## NADH dehydrogenase [ubiquinone] 1 subunit C2 (CELE_Y71H2AM.4), Caenorhabditis elegans [Q9BL33]

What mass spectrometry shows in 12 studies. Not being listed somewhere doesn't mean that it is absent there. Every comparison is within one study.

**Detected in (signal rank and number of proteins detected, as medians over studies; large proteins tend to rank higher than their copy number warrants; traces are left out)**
  young adult: rank 780 of 4900 (1 study)
  intestine: rank 570 of 2100 (1 study)
  larva: rank 750 of 3300 (1 study)
  gonad: rank 680 of 2500 (1 study)
  dauer larva: rank 760 of 3100 (1 study)
  whole body: rank 1000 of 5100 (3 studies, 880 to 1700)
  adult worm: rank 1000 of 2100 (1 study)
  whole organism: rank 1900 of 3800 (3 studies, 1100 to 2200)

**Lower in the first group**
  UV-B (60 mJ/cm2, 6 h) vs mock treatment [whole L1 larvae of Caenorhabditis elegans (wild type N2)]: 1.8× (n=5)
  UV-B (60 mJ/cm2, 6 h) vs mock treatment [whole L1 larvae of Caenorhabditis elegans lin-52(n771) mutants]: 2× (n=5)
  added Sip1 vs no added chaperone [soluble fraction of lysate from non-synchronized hsp-17 deletion Caenorhabditis elegans heated at 37 °C]: 1.7× (n=4)
  day 5 vs day 1 of adulthood, wild type [whole adult C. elegans worms]: 2.4× (n=4)

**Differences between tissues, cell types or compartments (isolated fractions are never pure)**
  gonad vs intestine, tissue pooled from five worms [Caenorhabditis elegans]: 2.2× lower (n=4)